Title: Mus musculus Cep112 – Centrosomal protein of 112 kDa

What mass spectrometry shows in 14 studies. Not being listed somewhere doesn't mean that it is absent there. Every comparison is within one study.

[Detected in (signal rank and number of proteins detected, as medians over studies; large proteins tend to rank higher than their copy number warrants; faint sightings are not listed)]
- mesangial cells — rank 1100 of 3500 (1 study)
- glomeruli — rank 2600 of 9700 (1 study)
- adipose tissue — rank 2200 of 6500 (1 study)
- round spermatids — rank 2900 of 6100 (2 studies, 2400 to 3300)
- kidney glomerulus — rank 3900 of 8800 (1 study)
- testis — rank 3800 of 8400 (3 studies, 3300 to 4300)
- brain — rank 3900 of 8300 (2 studies, 2000 to 5800)
- glomerulus — rank 4000 of 7400 (2 studies, 3100 to 4800)
- spermatocytes — rank 4600 of 7000 (1 study)

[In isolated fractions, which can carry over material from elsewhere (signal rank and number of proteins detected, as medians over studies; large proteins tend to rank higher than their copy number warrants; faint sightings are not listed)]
- brain microvessels, microvascular fragments — rank 1400 of 9100 (1 study)

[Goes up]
- sorted male germ cells from mouse testis | round spermatids vs late diplotene spermatocytes | 5.1× (n=3)
- sorted male germ cells from mouse testis | zygotene vs leptotene spermatocytes | 1.7× (n=3)
- sorted male germ cells from mouse testis | early pachytene vs zygotene spermatocytes | 1.8× (n=3)

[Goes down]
- testis of six-week-old male C57 mice | NHWD870 (4 mg/kg, 3 weeks) vs untreated | 1.3× (n=3)

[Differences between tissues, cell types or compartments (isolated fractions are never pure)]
- Mus musculus | GFP-positive interneurons vs GFP-negative cells, both sham | 2.5× higher (n=6)